**PP_2215 Acetyl-CoA acetyltransferase, Pseudomonas putida [Q88KS4]**

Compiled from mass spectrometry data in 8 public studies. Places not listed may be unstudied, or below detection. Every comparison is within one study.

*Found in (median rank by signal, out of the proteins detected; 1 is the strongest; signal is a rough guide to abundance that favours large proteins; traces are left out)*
- cultured cells [no. 720 of 2100 (8 studies, middle half 620 to 760)]

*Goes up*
- Pseudomonas putida KT2440 strain HGL0496 cultured in M9 glucose medium | isoprenol vs no isoprenol | 5.3× (n=3)
- Pseudomonas putida KT2440 strain HGL0500 cultured in M9 glucose medium | isoprenol vs no isoprenol | 5.2× (n=3)
- Pseudomonas putida KT2440 strain HGL0638 cultured in M9 glucose medium | isoprenol vs no isoprenol | 17× (n=3)
- Pseudomonas putida KT2440 strain HGL0640 cultured in M9 glucose medium | isoprenol vs no isoprenol | 27× (n=3)

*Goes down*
- Pseudomonas putida KT2440 CRISPRi strains engineered for isoprenol production | CRISPRi PP_0368+PP_0437 vs control strain | 3.3× (n=3)
- Pseudomonas putida KT2440 CRISPRi strains engineered for isoprenol production | CRISPRi PP_0368+PP_0751+PP_0812 vs control strain | 1.5× (n=3)
- Pseudomonas putida KT2440 CRISPRi strains engineered for isoprenol production | CRISPRi PP_0368+PP_0751+PP_0813 vs control strain | 1.6× (n=3)
- Pseudomonas putida KT2440 CRISPRi strains engineered for isoprenol production | CRISPRi PP_0368+PP_0812+PP_4189 vs control strain | 1.5× (n=3)
- Pseudomonas putida KT2440 CRISPRi strains engineered for isoprenol production | CRISPRi PP_0751+PP_1317 vs control strain | 2.8× (n=3)
- Pseudomonas putida KT2440 cells | 0.5 uM PQQ vs DMSO, start-phase culture | 2.3× (n=4)
- Pseudomonas putida KT2440 cells | 50 uM PQQ vs DMSO, start-phase culture | 2.3× (n=4)